**DNM1L Dynamin-1-like protein in Oryctolagus cuniculus**

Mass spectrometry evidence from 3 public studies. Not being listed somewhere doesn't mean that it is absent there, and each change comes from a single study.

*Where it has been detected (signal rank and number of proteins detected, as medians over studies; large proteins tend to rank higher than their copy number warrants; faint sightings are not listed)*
heart left ventricle; #360 of 4300 (1 study)
liver (Oryctolagus cuniculus with Rabbit haemorrhagic disease virus); #780 of 1200 (1 study)

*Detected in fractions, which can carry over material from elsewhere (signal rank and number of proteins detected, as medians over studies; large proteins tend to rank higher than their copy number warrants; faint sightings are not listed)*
brain, extracellular vesicles; #350 of 1600 (1 study)